hflX, GTPase HflX, Staphylococcus aureus [A0A0H2XG39]

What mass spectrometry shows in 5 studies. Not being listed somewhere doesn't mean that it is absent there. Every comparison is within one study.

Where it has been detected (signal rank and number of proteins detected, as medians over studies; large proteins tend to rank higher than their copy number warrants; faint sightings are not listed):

• cultured cells — no. 870 of 1600 (3 studies, 570 to 990)

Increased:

• monensin-resistant mutant 3 vs susceptible parent strain — Staphylococcus aureus USA300 JE2 strains grown in Mueller-Hinton broth — 1.4-fold (n=2)
• cefazolin (16 µg/mL) vs untreated — Staphylococcus aureus USA300 JE2 cultures in BHI broth — 1.6-fold (n=3)

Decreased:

• growth on bovine serum vs growth on BHI — Staphylococcus aureus JE2 (MRSA) cultures grown on agar — 1.9-fold (n=5)
• growth in milk vs growth on BHI — Staphylococcus aureus JE2 (MRSA) cultures grown on agar — 1.6-fold (n=5)